Title: Interphotoreceptor matrix proteoglycan 1 (Impg1) in Mus musculus [Q8R1W8]

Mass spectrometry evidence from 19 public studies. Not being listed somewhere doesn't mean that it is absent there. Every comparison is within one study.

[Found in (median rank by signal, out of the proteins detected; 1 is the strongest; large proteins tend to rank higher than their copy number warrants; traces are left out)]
  retina	#370 of 3100 (15 studies, middle half 280 to 580)
  neural retina	#620 of 6200 (2 studies, 380 to 870)

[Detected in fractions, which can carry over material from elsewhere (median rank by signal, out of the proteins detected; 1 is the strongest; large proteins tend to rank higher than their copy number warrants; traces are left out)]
  retina photoreceptor segments, photoreceptor segments	#42 of 3000 (1 study)
  retina, membranes	#69 of 4200 (1 study)
  retina outer nuclear layer, outer nuclear layer	#570 of 3200 (1 study)

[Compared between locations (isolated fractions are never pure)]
  outer nuclear layer vs photoreceptor segments, in control mice [Mus musculus]: 22× lower (n=6)